At4g08690, (thale cress) hypothetical protein in Arabidopsis thaliana

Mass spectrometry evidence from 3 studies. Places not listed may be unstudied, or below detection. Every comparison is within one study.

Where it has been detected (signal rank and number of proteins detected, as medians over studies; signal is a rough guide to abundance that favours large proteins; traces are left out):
root	no. 3300 of 7100 (2 studies, 2500 to 4100)
seedling	no. 3100 of 5000 (1 study)

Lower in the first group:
whole seedlings of Arabidopsis thaliana Col-0 grown 3 days in the dark; 72 h white light vs 0 h (etiolated): 2.1x (n=3)
whole seedlings of Arabidopsis thaliana Col-0 grown 3 days in the dark; 96 h white light vs 0 h (etiolated): 2.2x (n=3)